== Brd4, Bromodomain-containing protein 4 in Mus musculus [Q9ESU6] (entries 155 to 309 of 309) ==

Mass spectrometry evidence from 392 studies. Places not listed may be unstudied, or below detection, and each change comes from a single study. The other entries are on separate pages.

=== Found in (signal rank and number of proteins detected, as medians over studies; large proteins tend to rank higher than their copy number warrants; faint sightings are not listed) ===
- Pfa1 cells: #2400 of 4100 (1 study)
- tenocytes: #3000 of 6200 (1 study)
- diaphragm: #3000 of 6100 (1 study)
- fetal liver HSPCs: #2200 of 3300 (1 study)
- hippocampal neurons: #3500 of 8000 (1 study)
- glomerulus: #2800 of 5100 (4 studies, 2400 to 3100)
- peritoneal macrophages: #3200 of 6800 (1 study)
- intestinal organoids: #2900 of 5300 (2 studies, 2700 to 3100)
- pancreas: #3600 of 7900 (1 study)
- GT1-7 cells: #2500 of 3700 (1 study)
- brain: #3400 of 6900 (15 studies, middle half 2900 to 3800)
- lung: #3200 of 6300 (13 studies, middle half 2600 to 3600)
- AML12 cells: #2600 of 4100 (3 studies, 2300 to 3800)
- cultured hippocampal neurons: #2800 of 4400 (1 study)
- lung tumor: #3200 of 5500 (1 study)
- macrophages: #3200 of 5500 (2 studies, 3100 to 3300)
- CLU177 cells: #2800 of 4100 (1 study)
- MH22a cells: #3400 of 6300 (1 study)
- small intestine: #3300 of 6000 (2 studies, 2700 to 4000)
- astrocytes: #3600 of 6800 (2 studies, 3500 to 3600)
- cerebral cortex: #3600 of 6900 (6 studies, 1300 to 4700)
- liver: #3500 of 6400 (27 studies, middle half 2800 to 3900)
- stomach: #3900 of 7700 (3 studies, 3000 to 4500)
- cardiac outflow tract: #3500 of 6200 (1 study)
- colon: #3800 of 7500 (5 studies, 2100 to 4900)
- splenic red pulp macrophages: #3600 of 6400 (1 study)
- brain endothelial cells: #3300 of 5500 (3 studies, 1800 to 3400)
- iKras PDAC cells: #3200 of 5100 (1 study)
- Hoxb8-derived macrophages: #3000 of 4300 (1 study)
- immortalized macrophages: #3200 of 4900 (1 study)
- corpus callosum: #3000 of 4500 (1 study)
- calvaria: #3100 of 4600 (1 study)
- ileum: #3600 of 6100 (1 study)
- distal colon: #3500 of 6000 (1 study)
- small cell lung cancer cells: #3500 of 5700 (1 study)
- small intestine epithelium: #3300 of 4900 (1 study)
- proximal colon: #3700 of 5900 (1 study)
- cultured microglia: #4000 of 7000 (1 study)
- hippocampus: #3900 of 6700 (10 studies, middle half 3100 to 4300)
- cortical astrocytes: #3900 of 6500 (1 study)
- visceral adipose tissue: #4500 of 8700 (1 study)
- subcutaneous white adipose tissue: #4200 of 7100 (2 studies, 3900 to 4400)
- subcutaneous adipose tissue: #4700 of 8700 (1 study)
- pancreatic islets: #4300 of 7200 (4 studies, 3300 to 5000)
- brown adipose tissue: #4200 of 7000 (2 studies, 4000 to 4500)
- gonadal adipose tissue: #4100 of 6400 (1 study)
- kidney tubules: #4300 of 6600 (1 study)
- adipose tissue: #4300 of 6500 (1 study)
- prefrontal cortex: #4300 of 6400 (1 study)
- gonadal white adipocytes: #5200 of 7600 (1 study)
- thalamus: #5900 of 8800 (1 study)

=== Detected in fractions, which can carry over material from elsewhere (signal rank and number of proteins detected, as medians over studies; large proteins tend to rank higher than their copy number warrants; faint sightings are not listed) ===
- embryonic stem cells, cell surface: #89 of 1000 (1 study)
- embryonic stem cells, nuclear extract: #170 of 3200 (2 studies, 140 to 200)
- forebrain excitatory neurons, nucleus: #190 of 2100 (1 study)
- embryonic fibroblasts, chromatin gradient fraction 4: #180 of 1900 (1 study)
- brain, pericentric heterochromatin: #250 of 2800 (1 study)
- liver, pericentric heterochromatin: #210 of 2100 (1 study)
- early differentiated embryonic stem cells, chromatin: #320 of 4200 (1 study)
- embryonic stem cells, chromatin: #340 of 3400 (6 studies, 170 to 680)
- C2C12 cells, nucleus: #450 of 5800 (1 study)
- epiblast stem cells, chromatin: #390 of 4000 (1 study)
- embryonic stem cells, nucleus: #430 of 4200 (3 studies, 89 to 850)
- M1 myeloid leukemia cells, cell surface: #240 of 990 (1 study)
- brain, nucleus: #610 of 3100 (1 study)
- pluripotent stem cells, chromatin: #840 of 5600 (1 study)
- liver, nucleus: #610 of 2800 (1 study)
- stem cells, chromatin: #940 of 4600 (1 study)
- brain endothelial cells, extracellular vesicles: #1100 of 4900 (1 study)
- T-cell blasts, T-cell immunological synaptosomes: #950 of 3300 (1 study)
- bone marrow, membranes: #1600 of 8500 (1 study)

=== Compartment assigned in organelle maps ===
- nucleus, including nuclear pore complex: cortical neurons
- nucleus: liver
- nuclear chromatin: E14TG2a cells
- chromatin: E14TG2a cells

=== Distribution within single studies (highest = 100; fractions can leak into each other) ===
- glomerular endothelial cells 100, mesangial cells 98, podocytes 36
- blastocyst 100, morula 62, 8-cell embryo 42, late 2-cell embryo 28, down to MII oocytes 12
- microglia 100, BV-2 cells 13, cultured microglia 11
- fractions of neural stem cells: nucleus 100, whole 18, cytosol 5

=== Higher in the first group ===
- blastocysts from C57BL/6J female x PWK/PhJ male mice, cultured in vitro from 8-cell embryos vs full-grown oocytes of C57BL/6J female mice | blastocyst vs full-grown oocyte | quantified only in Blastocyst (n=2)
- EpCAM+ colonic epithelial cells sorted from distal colon of C57BL/6 mice | wild-type C. rodentium-attached cells (6 dpi) vs uninfected | 1.3-fold (n=3)
- chromatin purified by SPACE from 46C mouse embryonic stem cells | 2i + LIF medium vs serum + LIF medium | 1.8-fold (n=2)
- intestinal epithelial cells isolated from the colon of mice | wild-type Citrobacter rodentium infection vs uninfected | 1.5-fold (n=2)
- kidney of adult male C57Bl6 mice | 30% caloric restriction vs ad libitum feeding, both with vehicle | quantified only in restriction + vehicle (n=5)
- cell-surface proteins captured from mouse M1 myeloid leukemia cells | MARCH1 overexpression vs control vector | quantified only in MARCH1 (n=5)
- sorted male germ cells from mouse testis | round spermatids vs late diplotene spermatocytes | 1.5-fold (n=3)

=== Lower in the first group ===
- primary B cells from mouse lymph nodes, activated in culture | LPS + IL-4 stimulation vs naive | 1.8-fold (n=3)
- primary B cells from mouse lymph nodes | activated vs naive | 1.7-fold (n=3)
- CD19+ B cells sorted from lymph nodes of adult C57BL/6 mice | LPS and IL-4 (24 h) vs naive | 1.6-fold (n=3)
- B cells purified from lymph nodes of adult C57BL/6 mice | anti-IgM (40 h) vs naive | 1.7-fold (n=3)
- B cells purified from lymph nodes of adult C57BL/6 mice | anti-IgM + anti-CD40 (40 h) vs naive | 1.6-fold (n=3)
- B cells purified from lymph nodes of adult C57BL/6 mice | anti-IgM + anti-CD40 + IL-4 (40 h) vs naive | 1.7-fold (n=3)
- B cells purified from lymph nodes of adult C57BL/6 mice | anti-IgM + IL-4 (40 h) vs naive | 1.6-fold (n=3)
- membrane fraction of bone marrow cells from INR leukemic mice co-cultured with bone marrow endothelial cells | Compound 27 Elovl1 inhibitor (7 days) vs vehicle | 1.6-fold (n=3)
- brain of C57BL/6J mice | 4 weeks vs 1 week of age | 1.8-fold (n=9)
- primary CD4+ T cells from mice transduced with an empty vector | CD3/CD28 activation for 48 h vs non-stimulated, empty vector | 1.7-fold (n=4)
- CD8+ T cells from wild-type mice | CD3/CD28 stimulation for 48 h vs not stimulated, Foxk1 knockout | 1.8-fold (n=4)
- mouse embryonic stem cells (E14TG2a) differentiated towards epiblast-like cells | 48 h of epiblast-like cell induction vs untreated | 1.6-fold (n=4)
- mouse embryonic stem cells (E14TG2a) differentiated towards epiblast-like cells | 72 h of epiblast-like cell induction vs untreated | 1.5-fold (n=4)
- mouse E14Tg2a embryonic stem cells | serum/LIF steady state vs 2iL ground state | 1.6-fold (n=3)
- mouse E14Tg2a embryonic stem cells | 2iL to serum/LIF for 1 day vs 2iL | 1.8-fold (n=3)
- mouse E14Tg2a embryonic stem cells | 2iL to serum/LIF for 3 days vs 2iL | 1.8-fold (n=3)
- epiblast-like cells differentiated for 48 h from mouse J1 embryonic stem cells vs naive mouse J1 embryonic stem cells cultured in 2i/LIF | epiblast-like cells (48 h differentiation) vs naive embryonic stem cells, both wild type | 1.8-fold (n=3)
- mouse embryonic stem cell-derived gastruloids | 48 h vs 0 h | 1.5-fold (n=3)
- heart tissue of mice | heterozygous Chchd10 mutant knock-in vs wild type | 1.4-fold (n=4)
- kidney of C57BL/6J mice | 4 weeks vs 1 week of age | 2-fold (n=10)
- naive CD4+ T cells purified from spleens of mice | 24 h activation with anti-CD3/CD28 vs resting, young mice | 1.5-fold (n=3)
- mouse NIH-3T3 fibroblasts | valinomycin vs vehicle | 2.4-fold (n=3)
- oocytes isolated from mouse ovaries | postnatal day 5 vs day 2 | 2.5-fold (n=6)
- pancreatic islets of female mice | beta-cell Vps41 knockout vs floxed control | 2-fold (n=3)
- primary hepatocytes isolated from liver of adult male C57BL/6NTac mice and 2D-cultured vs liver of adult male C57BL/6NTac mice | 24 h 2D culture of primary hepatocytes vs whole liver | 1.6-fold (n=8)
- sorted male germ cells from mouse testis | zygotene vs leptotene spermatocytes | 2.5-fold (n=3)

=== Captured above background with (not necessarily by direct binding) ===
- streptavidin pull-downs of biotin-tetrazine clicked proteins from mouse DC2.4 dendritic cells | 10 µM sterculic acid vs vehicle, no LPS | 3-fold (n=3)
- streptavidin pull-downs of biotin-tetrazine clicked proteins from mouse DC2.4 dendritic cells | 10 µM sterculic acid vs vehicle, both after 100 ng/mL LPS for 24 h | 2.6-fold (n=3)
- streptavidin pull-downs of EdU-labelled DNA-bound proteins from murine polyomavirus-infected C57 mouse embryonic fibroblasts | EdU pulse-chase (2 h) vs DMSO control with 2 h chase | 6.7-fold (n=5)
- streptavidin pull-downs of nuclear lysates from mouse embryonic stem cells expressing BASU-tagged constructs | TAF3 reader-BASU pull-down vs nuclear BASU alone | 4.6-fold (n=4)
- anti-FLAG pull-downs from crosslinked chromatin of mouse embryonic stem cells | Morc3-3xFLAG pull-down vs untagged control pull-down | quantified only in Morc3-FLAG (n=3)
- anti-FLAG pull-downs from crosslinked chromatin of mouse embryonic stem cells | wild-type Morc3-3xFLAG rescue pull-down vs untagged control pull-down | quantified only in Morc3 wt rescue (n=3)
- anti-FLAG pull-downs from nuclear extracts of mouse embryonic stem cells | Flag-SUZ12-L pull-down vs untagged Suz12 knockout | quantified only in SUZ12-L rescue (n=3)
- anti-mAID pull-downs from nuclear extracts of mouse embryonic stem cells with endogenous BRD2-mAID-V5 | BRD2 (anti-mAID) pull-down vs IgG control | 12-fold (n=3)
- streptavidin pull-downs of biotinylated proteins from S-phase synchronized mouse NIH3T3 cells | MCM2-TurboID pull-down vs control | 65-fold (n=2)
- streptavidin pull-downs of biotinylated proteins from S-phase synchronized mouse NIH3T3 cells | POLE3-TurboID pull-down vs control | 99-fold (n=2)
- streptavidin pull-downs of biotinylated proteins from S-phase synchronized mouse NIH3T3 cells | POLE4-TurboID pull-down vs control | 17-fold (n=2)
- streptavidin pull-downs from plantar paw skin of adult mice fed biotin water | Advillin-Cre TurboID vs Cre-negative control, both given biotin water | 4.4-fold (n=9)

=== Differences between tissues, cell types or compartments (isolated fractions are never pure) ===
- Mus musculus | brain capillary fraction vs whole brain lysate | 3.7-fold higher (n=4)
- Mus musculus | cerebellum vs frontal cortex | 1.7-fold higher (n=8)
- fractions of E14 mouse embryonic stem cells | nuclear extract vs cytosolic fraction | 110-fold higher (n=2)
- Mus musculus | liver vs brain | 1.4-fold lower (n=2)
- Mus musculus nuclear extract | lung vs liver, ZT7 | 1.6-fold lower (n=3)
- mouse neural stem cells | nucleus vs whole cell input | 5.5-fold higher (n=4)
- mouse neural stem cells | nucleus vs cytosol | 19-fold higher (n=4)
- Mus musculus | podocytes vs endothelial cells | 2.8-fold lower (n=5)
- Mus musculus T-cell blasts | TIS vs parental cell lysate | 2.6-fold higher (n=3)
- Mus musculus T-cell blasts | exosomes vs parental cell lysate | 4.9-fold lower (n=3)

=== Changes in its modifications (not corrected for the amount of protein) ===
- S1048 phosphorylation (Q9ESU6): mouse 3T3-L1 adipocytes differentiated in culture | dexamethasone vs untreated, both insulin-stimulated | 1.7-fold higher (n=4)
- S1048 phosphorylation (Q9ESU6): mouse 3T3-L1 adipocytes differentiated in culture | dexamethasone vs untreated, both unstimulated | 1.8-fold higher (n=4)
- S1048 phosphorylation (Q9ESU6): mouse Ba/F3 pro-B cells expressing JAK2 | JAK2 V617F vs wild-type JAK2, both untreated | 1.6-fold lower (n=4)
- S1048 phosphorylation (Q9ESU6): mouse embryonic stem cells (E14TG2a) differentiated towards epiblast-like cells | 72 h of epiblast-like cell induction vs untreated | 2.4-fold lower (n=4)
- S1054 phosphorylation (Q9ESU6): mouse 3T3-L1 adipocytes differentiated in culture | dexamethasone vs untreated, both insulin-stimulated | 1.9-fold higher (n=4)
- S1054 phosphorylation (Q9ESU6): mouse 3T3-L1 adipocytes differentiated in culture | dexamethasone vs untreated, both unstimulated | 2.1-fold higher (n=4)
- S1054 phosphorylation (Q9ESU6): mouse Ba/F3 pro-B cells expressing JAK2 V617F | Ybx1 shRNA knockdown vs non-targeting shRNA | 2.7-fold lower (n=4)
- S1067 phosphorylation (Q9ESU6): mouse Ba/F3 pro-B cells expressing JAK2 V617F | Ybx1 shRNA knockdown vs non-targeting shRNA | 1.8-fold higher (n=4)
- S1086 phosphorylation (Q9ESU6): mouse 3T3-L1 adipocytes differentiated in culture | dexamethasone vs untreated, both insulin-stimulated | 1.7-fold higher (n=4)
- S1086 phosphorylation (Q9ESU6): mouse 3T3-L1 adipocytes differentiated in culture | dexamethasone vs untreated, both unstimulated | 1.6-fold higher (n=4)
- S1086 phosphorylation (Q9ESU6): mouse Ba/F3 pro-B cells expressing JAK2 | EPO vs untreated, wild-type JAK2 | 3.2-fold higher (n=4)
- S1153 phosphorylation (Q9ESU6): mouse 3T3-L1 adipocytes differentiated in culture | dexamethasone vs untreated, both insulin-stimulated | 1.6-fold higher (n=4)
- S1153 phosphorylation (Q9ESU6): mouse 3T3-L1 adipocytes differentiated in culture | dexamethasone vs untreated, both unstimulated | 1.5-fold higher (n=4)
- S1153 phosphorylation (Q9ESU6): mouse Ba/F3 pro-B cells expressing JAK2 | JAK2 V617F vs wild-type JAK2, both untreated | 2.3-fold lower (n=4)
- S1153 phosphorylation (Q9ESU6): mouse Ba/F3 pro-B cells expressing JAK2 | ruxolitinib and EPO vs EPO alone, wild-type JAK2 | 2.4-fold lower (n=4)
- S1153 phosphorylation (Q9ESU6): mouse Ba/F3 pro-B cells expressing JAK2 V617F | Ybx1 shRNA knockdown vs non-targeting shRNA | 1.6-fold lower (n=4)
- S1153 phosphorylation (Q9ESU6): mouse embryonic stem cells (E14TG2a) differentiated towards epiblast-like cells | 72 h of epiblast-like cell induction vs untreated | 3.1-fold lower (n=4)
- S1153 phosphorylation (Q9ESU6): mouse NIH3T3 cell clones stably expressing human Erk1 | day 3 vs day 1 after plating, Erk1 R84H | 3.6-fold lower (n=3)
- S1153 phosphorylation (Q9ESU6): mouse NIH3T3 cell clones stably expressing human Erk1 | BVD-523 vs no inhibitor, Erk1 R84S, day 3 | 4.1-fold lower (n=3)
- S471 phosphorylation (Q9ESU6): mouse 3T3-L1 adipocytes differentiated in culture | dexamethasone vs untreated, both insulin-stimulated | 1.6-fold higher (n=4)
- S471 phosphorylation (Q9ESU6): mouse 3T3-L1 adipocytes differentiated in culture | dexamethasone vs untreated, both unstimulated | 1.5-fold higher (n=4)
- S602 phosphorylation (Q9ESU6): quiescent primary lung fibroblasts from mice, grown to confluence in culture | 32 °C vs 37 °C, both in 350 mOsm/l medium | 2-fold lower (n=2)